== FAP295 – Flagellar Associated Protein 295___(1 of 2) PTHR24353:SF37 - PROTEIN KINASE DC1-RELATED in Chlamydomonas reinhardtii [CHLRE_16g663200v5] ==

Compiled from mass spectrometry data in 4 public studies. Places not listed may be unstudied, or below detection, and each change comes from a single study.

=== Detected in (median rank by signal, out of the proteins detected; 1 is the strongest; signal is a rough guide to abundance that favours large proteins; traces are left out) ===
* cultured cells — #1200 of 2900 (4 studies, 830 to 1300)

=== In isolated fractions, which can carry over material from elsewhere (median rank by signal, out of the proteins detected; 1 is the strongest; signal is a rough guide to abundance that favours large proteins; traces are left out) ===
* cilia — #130 of 940 (1 study)

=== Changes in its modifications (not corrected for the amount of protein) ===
* S301 phosphorylation (CHLRE_16g663200v5): high light for 24 h vs normal light [Chlamydomonas reinhardtii cells grown photoautotrophically in TP medium (strains CC-124, CC-125 and CC-4375 IFT46::YFP)]: 3.7-fold higher (n=12)